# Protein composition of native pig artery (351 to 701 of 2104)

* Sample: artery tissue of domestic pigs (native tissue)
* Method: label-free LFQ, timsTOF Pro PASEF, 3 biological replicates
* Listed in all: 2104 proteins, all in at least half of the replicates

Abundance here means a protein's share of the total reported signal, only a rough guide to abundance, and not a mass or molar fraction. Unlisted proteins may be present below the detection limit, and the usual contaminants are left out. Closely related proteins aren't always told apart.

Gene	Protein name	Share (%)	Found in
CACNA2D1	VWFA domain-containing protein	0.043	3/3
VDAC1	Non-selective voltage-gated ion channel VDAC1	0.043	3/3
CRYAB	Alpha-crystallin B chain	0.043	3/3
TINAGL1	Tubulointerstitial nephritis antigen-like isoform 1	0.043	3/3
ATL3	GB1/RHD3-type G domain-containing protein	0.042	3/3
TALDO1	Transaldolase	0.042	3/3
ITIH4	Inter-alpha-trypsin inhibitor heavy chain H4	0.042	3/3
MAOA	Amine oxidase [flavin-containing] A	0.042	3/3
SOD3	Superoxide dismutase	0.042	3/3
CCT7	T-complex protein 1 subunit eta	0.042	3/3
HRG	Uncharacterized protein	0.041	3/3
YWHAG	Uncharacterized protein	0.041	3/3
RAB7A	Uncharacterized protein	0.041	3/3
QSOX1	Sulfhydryl oxidase	0.041	3/3
GLS	Glutaminase	0.041	3/3
F1S370	Protein kinase domain-containing protein	0.041	3/3
DDX3X	RNA helicase	0.041	3/3
AHCYL1	S-adenosylhomocysteine hydrolase-like protein 1 isoform a	0.041	3/3
A0A4X1SG20	SERPIN domain-containing protein	0.041	3/3
NPNT	Uncharacterized protein	0.041	3/3
MYH14	Myosin-14 isoform 2	0.041	3/3
HBA	Hemoglobin subunit alpha	0.041	3/3
PGM1	Uncharacterized protein	0.041	3/3
ARPC2	Arp2/3 complex 34 kDa subunit	0.04	3/3
RAC1	Uncharacterized protein	0.04	3/3
PSMB3	Proteasome subunit beta	0.04	3/3
PLG	Plasminogen	0.04	3/3
PEPD	AMP_N domain-containing protein	0.04	3/3
CA3	Carbonic anhydrase 3	0.039	3/3
A0A4X1TJ14	Latent-transforming growth factor beta-binding protein 2	0.039	3/3
RAB2A	Uncharacterized protein	0.039	3/3
ARCN1	Coatomer subunit delta	0.039	3/3
A0A4X1UVP9	Septin-9 isoform c	0.039	3/3
CDK2	Uncharacterized protein	0.039	3/3
ARPC4	Actin-related protein 2/3 complex subunit 4	0.039	3/3
NIT2	CN hydrolase domain-containing protein	0.039	3/3
RAB6A	Uncharacterized protein	0.039	3/3
SUN2	SUN domain-containing protein	0.038	3/3
PLS3	Uncharacterized protein	0.038	3/3
PARP1	Poly [ADP-ribose] polymerase	0.038	3/3
ADIPOQ	C1q domain-containing protein	0.038	3/3
PEBP1	Uncharacterized protein	0.038	3/3
A0A287BGW4	Delta-aminolevulinic acid dehydratase	0.038	3/3
RPL14	Large ribosomal subunit protein eL14	0.038	3/3
SERPINA3-2	Alpha-1-antichymotrypsin 2	0.038	3/3
PTPRD	Protein-tyrosine-phosphatase	0.037	3/3
CNN3	Calponin	0.037	3/3
ALDH4A1	Multifunctional fusion protein	0.037	3/3
MGLL	Monoglyceride lipase	0.037	3/3
ITGA9	Uncharacterized protein	0.037	3/3
A0A481BNH8	Tetratricopeptide repeat protein 28	0.037	2/3
CD47	Leukocyte surface antigen CD47	0.037	3/3
UBE2N	UBC core domain-containing protein	0.037	3/3
RHOA	Uncharacterized protein	0.037	3/3
SPR	Sepiapterin reductase	0.036	3/3
ABHD14B	AB hydrolase-1 domain-containing protein	0.036	3/3
EZR	FERM domain-containing protein	0.036	3/3
ACADL	Long-chain specific acyl-CoA dehydrogenase, mitochondrial	0.036	3/3
PDLIM1	Uncharacterized protein	0.036	3/3
FGA	Fibrinogen alpha chain	0.036	3/3
A0A4X1TIP2	Serine/threonine-protein phosphatase 2A activator	0.036	3/3
SEC23A	Protein transport protein SEC23	0.035	3/3
PHB2	Prohibitin	0.035	3/3
LMNB1	Uncharacterized protein	0.035	3/3
AGL	4-alpha-glucanotransferase	0.035	3/3
DNM1L	Dynamin-1-like protein	0.035	3/3
GOT1	Aspartate aminotransferase, cytoplasmic	0.035	3/3
RPL4	60S ribosomal protein L4	0.034	3/3
ATP2B4	Calcium-transporting ATPase	0.034	3/3
OLFML3	Olfactomedin-like domain-containing protein	0.034	3/3
SNTB2	Beta-2-syntrophin	0.034	3/3
PALD1	Paladin isoform X1	0.034	3/3
SUCLG2	Succinate--CoA ligase [GDP-forming] subunit beta, mitochondrial	0.034	3/3
ALDH9A1	4-trimethylaminobutyraldehyde dehydrogenase	0.034	3/3
HIP1	Uncharacterized protein	0.034	3/3
AHCY	Adenosylhomocysteinase	0.034	3/3
CD81	Tetraspanin	0.034	3/3
TAP2	Transporter associated with antigen processing 2	0.034	3/3
CAPZB	F-actin-capping protein subunit beta	0.033	3/3
A0A4X1UJP2	Fibrillin-2	0.033	3/3
PYGL	Alpha-1,4 glucan phosphorylase	0.033	3/3
ACY1	Aminoacylase-1	0.033	3/3
PRKG1	cGMP-dependent protein kinase	0.033	3/3
RPS3	Small ribosomal subunit protein uS3	0.033	3/3
PSMD14	26S proteasome regulatory subunit RPN11	0.033	3/3
RPL23	Large ribosomal subunit protein uL14	0.033	3/3
FABP4	Fatty acid-binding protein, adipocyte	0.032	3/3
CTSD	Cathepsin D	0.032	3/3
PDHB	Pyruvate dehydrogenase E1 component subunit beta	0.032	3/3
SOD1	Superoxide dismutase [Cu-Zn]	0.032	3/3
ATP1A2	Sodium/potassium-transporting ATPase subunit alpha-2	0.032	3/3
HPX	Hemopexin	0.032	3/3
COL12A1	Uncharacterized protein	0.032	3/3
RPL3	Large ribosomal subunit protein uL3	0.032	3/3
KIF5B	Kinesin-like protein	0.032	3/3
TUFM	Elongation factor Tu	0.032	3/3
RPL11	Large ribosomal subunit protein uL5	0.032	3/3
C8A	MACPF domain-containing protein	0.032	3/3
TAGLN2	Transgelin	0.031	3/3
RPS2	40S ribosomal protein S2	0.031	3/3
DUSP3	Dual specificity protein phosphatase	0.031	3/3
CAND1	TIP120 domain-containing protein	0.031	3/3
RPS16	Small ribosomal subunit protein uS9	0.031	3/3
CRABP1	Cellular retinoic acid-binding protein 1	0.031	3/3
CCT3	T-complex protein 1 subunit gamma	0.031	3/3
SDHB	Succinate dehydrogenase [ubiquinone] iron-sulfur subunit, mitochondrial	0.031	3/3
A0A4X1TK99	Ig-like domain-containing protein	0.031	3/3
DNAJB4	Uncharacterized protein	0.031	3/3
RAB5C	Uncharacterized protein	0.031	3/3
CTBP2	Uncharacterized protein	0.031	3/3
ATP5F1C	ATP synthase subunit gamma	0.031	3/3
PDCD6	Uncharacterized protein	0.031	3/3
GPD1L	Glycerol-3-phosphate dehydrogenase	0.03	3/3
MCM7	DNA replication licensing factor MCM7	0.03	2/3
PRDX1	Peroxiredoxin-1	0.03	3/3
IDH1	Isocitrate dehydrogenase	0.03	3/3
AKR1B1	Aldo-keto reductase family 1 member B1	0.03	3/3
SRSF7	Uncharacterized protein	0.03	3/3
UQCRC2	Uncharacterized protein	0.03	3/3
HOOK3	Calponin-homology (CH) domain-containing protein	0.03	3/3
EHD1	Uncharacterized protein	0.03	3/3
RPL7	Uncharacterized protein	0.03	3/3
A0A4X1VYY4	Ig-like domain-containing protein	0.03	3/3
CAPN1	Calpain-1 catalytic subunit	0.03	3/3
FGG	Fibrinogen C-terminal domain-containing protein	0.03	3/3
PDLIM5	PDZ and LIM domain protein 5 isoform X8	0.03	3/3
ARPC1B	Actin-related protein 2/3 complex subunit	0.03	3/3
PPIB	Peptidyl-prolyl cis-trans isomerase	0.03	3/3
IARS1	Isoleucyl-tRNA synthetase	0.03	3/3
USP5	Ubiquitin carboxyl-terminal hydrolase	0.03	3/3
PDIA4	Protein disulfide-isomerase	0.03	3/3
EML1	Uncharacterized protein	0.03	3/3
RPL9	60S ribosomal protein L9	0.03	3/3
ARHGAP1	Uncharacterized protein	0.03	3/3
TWF1	Uncharacterized protein	0.029	3/3
LDB3	Uncharacterized protein	0.029	3/3
MYOZ2	Uncharacterized protein	0.029	3/3
MPRIP	Myosin phosphatase Rho interacting protein	0.029	3/3
ST13	TPR_REGION domain-containing protein	0.029	3/3
ACAA2	Uncharacterized protein	0.029	3/3
A0A5G2R9N0	Hexokinase	0.029	3/3
GNG12	Guanine nucleotide-binding protein subunit gamma	0.029	3/3
F1S3D5	Vesicular integral-membrane protein VIP36	0.029	3/3
ACLY	ATP-citrate synthase	0.029	3/3
CDC42	Cell division control protein 42 homolog	0.029	3/3
HSP90AB1	HATPase_c domain-containing protein	0.029	3/3
A0A5G2R8E1	Protein phosphatase 1 regulatory subunit	0.029	3/3
RAB11A	Ras-related protein Rab-11A	0.029	3/3
PSMA7	Proteasome subunit alpha type	0.029	3/3
A0A480HZP7	Protein flightless-1 homolog	0.029	3/3
COPB2	Coatomer subunit beta	0.028	3/3
TNPO1	Importin N-terminal domain-containing protein	0.028	3/3
A0A5G2QNY6	Beta-centractin	0.028	3/3
DHX9	RNA helicase	0.028	3/3
UBE2K	E2 ubiquitin-conjugating enzyme	0.028	3/3
AP2A1	AP-2 complex subunit alpha	0.028	3/3
EIF3A	Eukaryotic translation initiation factor 3 subunit A	0.028	3/3
CALR	Calreticulin	0.028	3/3
CYFIP1	Cytoplasmic FMR1-interacting protein	0.028	3/3
PSMA3	Proteasome subunit alpha type	0.028	3/3
CSE1L	Chromosome segregation 1-like protein	0.028	3/3
PSMA4	Proteasome endopeptidase complex	0.028	3/3
CANX	Uncharacterized protein	0.028	3/3
A0A5G2R0L8	Extended synaptotagmin-1 isoform 2	0.028	3/3
GALM	Galactose mutarotase	0.028	3/3
GNPDA2	Glucosamine-6-phosphate isomerase	0.027	3/3
ACO1	Citrate hydro-lyase	0.027	3/3
PRDX4	Peroxiredoxin-4	0.027	3/3
PSMB1	Proteasome subunit beta	0.027	3/3
TES	Testin	0.027	3/3
EML2	Echinoderm microtubule-associated protein-like 2 isoform 2	0.027	3/3
HNRNPD	Uncharacterized protein	0.027	3/3
NAGK	GlcNAc kinase	0.027	3/3
OXCT1	Succinyl-CoA:3-ketoacid coenzyme A transferase 1, mitochondrial	0.027	3/3
A0A4X1VUG8	RRM domain-containing protein	0.027	3/3
CFH	Complement factor H isoform a	0.027	3/3
SART1	Uncharacterized protein	0.027	3/3
MGP	Matrix Gla protein	0.027	3/3
COCH	Cochlin isoform X2	0.027	3/3
HNRNPAB	Heterogeneous nuclear ribonucleoprotein A/B isoform b	0.027	2/3
A0A287BH90	Complement component C9	0.027	3/3
LOC100157002	Vesicle-trafficking protein SEC22b	0.027	3/3
TIMM50	Mitochondrial import inner membrane translocase subunit TIM50	0.027	3/3
SLC25A3	Phosphate carrier protein, mitochondrial isoform b	0.026	3/3
SNRPE	Small nuclear ribonucleoprotein E	0.026	3/3
K9IVL7	Prolow-density lipoprotein receptor-related protein 1 preproprotein	0.026	3/3
COMT	Catechol O-methyltransferase	0.026	3/3
LOC100622246	Carbonyl reductase (NADPH)	0.026	3/3
SFPQ	Splicing factor, proline-and glutamine-rich isoform X1	0.026	3/3
CORO1B	Coronin	0.026	3/3
LOC100623656	Sulfotransferase	0.026	3/3
CSPG4	Uncharacterized protein	0.026	3/3
PCYOX1	Prenylcys_lyase domain-containing protein	0.026	3/3
ATP5MF	ATP synthase F(0) complex subunit f, mitochondrial	0.026	3/3
IDH2	Isocitrate dehydrogenase [NADP], mitochondrial	0.026	3/3
HP	Haptoglobin	0.026	3/3
TGFBI	Transforming growth factor-beta-induced protein ig-h3	0.026	3/3
LOC100525876	von Willebrand factor A domain containing 1	0.026	3/3
GSS	Glutathione synthetase	0.026	3/3
SLC25A11	Mitochondrial 2-oxoglutarate/malate carrier protein	0.026	3/3
FNDC3A	Uncharacterized protein	0.026	3/3
SEPTIN8	Septin-type G domain-containing protein	0.026	3/3
RPS23	Small ribosomal subunit protein uS12	0.025	3/3
VAT1	Synaptic vesicle membrane protein VAT-1 homolog	0.025	3/3
HNRNPH1	Uncharacterized protein	0.025	3/3
RAB21	Ras-related protein Rab-21	0.025	3/3
DNM2	Dynamin GTPase	0.025	3/3
PAFAH1B2	SGNH_hydro domain-containing protein	0.025	3/3
LANCL2	LanC-like protein 2	0.025	3/3
SBSPON	Somatomedin-B and thrombospondin type-1 domain-containing protein	0.025	3/3
LOC100522130	FAA_hydrolase domain-containing protein	0.025	3/3
HSPA4	Heat shock 70 kDa protein 4	0.025	3/3
ADCY5	Adenylate cyclase	0.025	3/3
COPB1	Coatomer subunit beta	0.025	3/3
RUVBL1	RuvB-like helicase	0.025	3/3
CCT4	T-complex protein 1 subunit delta	0.025	3/3
DES	Desmin	0.025	3/3
GALK1	Galactokinase	0.025	3/3
G6PD	Glucose-6-phosphate 1-dehydrogenase	0.025	3/3
VPS35	Vacuolar protein sorting-associated protein 35	0.024	3/3
RAB4A	Uncharacterized protein	0.024	3/3
PSMB4	Proteasome subunit beta type-4	0.024	3/3
CPNE1	Uncharacterized protein	0.024	3/3
HADHA	Enoyl-CoA hydratase	0.024	3/3
COL4A5	Collagen IV NC1 domain-containing protein	0.024	3/3
MVP	Major vault protein	0.024	3/3
AKR7A2	Aldo_ket_red domain-containing protein	0.024	3/3
WASHC4	Uncharacterized protein	0.024	3/3
CS	Citrate synthase, mitochondrial	0.024	3/3
RARS1	Arginine--tRNA ligase, cytoplasmic	0.024	3/3
PACSIN2	Uncharacterized protein	0.024	3/3
PDP1	PPM-type phosphatase domain-containing protein	0.024	3/3
RPL18	Large ribosomal subunit protein eL18	0.024	3/3
A0A4X1VDY5	60 kDa chaperonin	0.023	3/3
NPEPPS	Aminopeptidase	0.023	3/3
EPB41L2	Uncharacterized protein	0.023	3/3
STOM_tv1	Erythrocyte band 7 integral membrane protein isoform a	0.023	3/3
APCS	Serum amyloid P-component	0.023	3/3
ARPC1A	Actin-related protein 2/3 complex subunit	0.023	3/3
KPNB1	Importin subunit beta-1	0.023	3/3
A0A4X1VT57	A kinase-anchoring proteins AKAP-5 and AKAP-12 calmodulin (CaM)-binding domain-containing protein	0.023	3/3
MYOF	Uncharacterized protein	0.023	3/3
KCTD12	Potassium channel tetramerization domain containing 12	0.023	3/3
CAPNS1	Calpain small subunit 1	0.023	3/3
GANAB	Neutral alpha-glucosidase AB	0.023	3/3
CAPZA1	F-actin-capping protein subunit alpha-1	0.023	3/3
PI15	Uncharacterized protein	0.023	3/3
SUCLG1	Succinate--CoA ligase [ADP/GDP-forming] subunit alpha, mitochondrial	0.023	3/3
ARF4	Uncharacterized protein	0.023	3/3
OGDH	Transket_pyr domain-containing protein	0.023	3/3
A0A287BMT4	Ig-like domain-containing protein	0.023	3/3
A0A480VVV0	C4a anaphylatoxin	0.023	3/3
CUL4B	CULLIN_2 domain-containing protein	0.023	3/3
CCT6A	T-complex protein 1 subunit zeta isoform a	0.023	3/3
TOR1AIP1	Uncharacterized protein	0.023	3/3
DDAH2	Dimethylargininase	0.023	3/3
ERLIN2	PHB domain-containing protein	0.023	3/3
CNN2	Calponin-2	0.022	3/3
BCAT2	Branched-chain-amino-acid transaminase	0.022	3/3
ANXA7	Annexin	0.022	3/3
PSMA5	Proteasome subunit alpha type-5	0.022	3/3
XPO7	Importin N-terminal domain-containing protein	0.022	3/3
PSMB5	Proteasome subunit beta	0.022	3/3
CAV2	Caveolin-2	0.022	3/3
ILF3	Uncharacterized protein	0.022	3/3
NUP160	Uncharacterized protein	0.022	3/3
NT5E	Ecto-5-nucleotidase	0.022	3/3
HSD17B10	Uncharacterized protein	0.021	3/3
PFMK	Muscle 6-phosphofructokinase	0.021	3/3
A0A480Z467	Neuroblast differentiation-associated protein AHNAK isoform X1	0.021	3/3
EIF3B	Eukaryotic translation initiation factor 3 subunit B	0.021	3/3
STT3A	Dolichyl-diphosphooligosaccharide--protein glycotransferase	0.021	3/3
ERK2	Mitogen-activated protein kinase	0.021	3/3
GLO1	Lactoylglutathione lyase	0.021	3/3
LNPEP	Aminopeptidase	0.021	3/3
RBM4B	RNA-binding protein 4B	0.021	3/3
DDB1	DNA damage-binding protein 1	0.021	3/3
RPL7A	Large ribosomal subunit protein eL8	0.021	3/3
ALDH2	Aldehyde dehydrogenase, mitochondrial	0.021	3/3
PSMF1	Proteasome inhibitor PI31 subunit	0.021	2/3
MYL1	Uncharacterized protein	0.021	3/3
C8B	Complement component 8 subunit beta	0.021	3/3
PSMD6	26S proteasome non-ATPase regulatory subunit 6	0.021	3/3
ETFA	Electron transfer flavoprotein subunit alpha	0.021	3/3
A0A480HTC2	Interferon-induced GTP-binding protein Mx2	0.02	3/3
SGTA	Uncharacterized protein	0.02	3/3
A0A4X1UB84	MMS19 nucleotide excision repair protein	0.02	3/3
CRP	C-reactive protein	0.02	3/3
A0A4X1VSB6	26S proteasome regulatory subunit 6A	0.02	3/3
ROCK2	Rho-associated protein kinase 2	0.02	3/3
HDLBP	High density lipoprotein binding protein	0.02	3/3
CORO1A	Coronin	0.02	3/3
VDAC3	Voltage-dependent anion-selective channel protein 3	0.02	3/3
RPS6	40S ribosomal protein S6	0.02	3/3
RAB14	Ras-related protein Rab-14	0.02	3/3
GNAS	Guanine nucleotide-binding protein G(s) subunit alpha	0.019	3/3
DHDH	Trans-1,2-dihydrobenzene-1,2-diol dehydrogenase	0.019	3/3
EHD4	EH domain-containing protein 4	0.019	3/3
SCFD1	Uncharacterized protein	0.019	3/3
RPL15	Large ribosomal subunit protein eL15	0.019	3/3
HEBP2	Uncharacterized protein	0.019	3/3
ALDH1B1	Aldedh domain-containing protein	0.019	3/3
SH3BGRL	SH3 domain-binding glutamic acid-rich-like protein	0.019	3/3
PLIN4	Perilipin-4	0.019	3/3
TRA2B	RRM domain-containing protein	0.019	3/3
RAB18	Ras-related protein Rab-18	0.019	3/3
RPE	Ribulose-phosphate 3-epimerase	0.019	3/3
GNAQ	Guanine nucleotide-binding protein G(q) subunit alpha	0.019	3/3
PDLIM2	Uncharacterized protein	0.019	3/3
ITIH1	Inter-alpha-trypsin inhibitor heavy chain H1	0.019	3/3
CCT2	CCT-beta	0.019	3/3
RPL6	Large ribosomal subunit protein eL6	0.019	3/3
PSMD5	26S proteasome non-ATPase regulatory subunit 5	0.019	3/3
TCP1	CCT-alpha	0.019	3/3
PARK7	Maillard deglycase	0.019	3/3
COL5A2	Uncharacterized protein	0.019	3/3
PABPC1	Polyadenylate-binding protein	0.019	3/3
COPG1	Coatomer subunit gamma	0.018	3/3
DCLK1	Uncharacterized protein	0.018	3/3
LOC106504545	SERPIN domain-containing protein	0.018	3/3
DCTN2	Dynactin subunit 2	0.018	3/3
A0A480JHS0	Aldo-keto reductase family 1 member C3 isoform 1	0.018	3/3
TMED7	GOLD domain-containing protein	0.018	3/3
FOLH1	Glutamate carboxypeptidase 2	0.018	3/3
BPNT1	Uncharacterized protein	0.018	3/3
EIF3M	Eukaryotic translation initiation factor 3 subunit M	0.018	3/3
F2	Prothrombin	0.018	3/3
PGAP1	GPI inositol-deacylase	0.018	3/3
A0A480T819	ATP-dependent 6-phosphofructokinase	0.018	3/3
AP2B1	AP complex subunit beta	0.018	3/3
GNAI3	Uncharacterized protein	0.018	3/3
THOP1	Thimet oligopeptidase	0.018	3/3
PCOLCE	Procollagen C-endopeptidase enhancer 1	0.018	3/3
GGCX	HTTM domain-containing protein	0.018	3/3
EPRS1	Glutamyl-tRNA synthetase	0.018	3/3
AARS1	Alanine--tRNA ligase	0.018	3/3
PPME1	Protein phosphatase methylesterase 1	0.018	3/3
POSTN	Uncharacterized protein	0.018	3/3
RO60	TROVE domain-containing protein	0.018	3/3
PDCD6IP	BRO1 domain-containing protein	0.018	3/3
EEF1D	Uncharacterized protein	0.018	3/3
PPFIBP1	Uncharacterized protein	0.018	3/3
A0A4X1T159	Heteroous nuclear ribonucleoprotein L	0.018	3/3
MT-CO2	Cytochrome c oxidase subunit 2	0.018	3/3
CDH13	Cadherin-13	0.017	3/3
STT3B	Dolichyl-diphosphooligosaccharide--protein glycotransferase	0.017	3/3
RPS9	Small ribosomal subunit protein uS4	0.017	3/3
GBE1	1,4-alpha-glucan branching enzyme	0.017	3/3
C2H11orf68	UPF0696 protein C11orf68 isoform 2	0.017	3/3
CNRIP1	CB1 cannabinoid receptor-interacting protein 1	0.017	3/3
BDH1	D-beta-hydroxybutyrate dehydrogenase, mitochondrial	0.017	3/3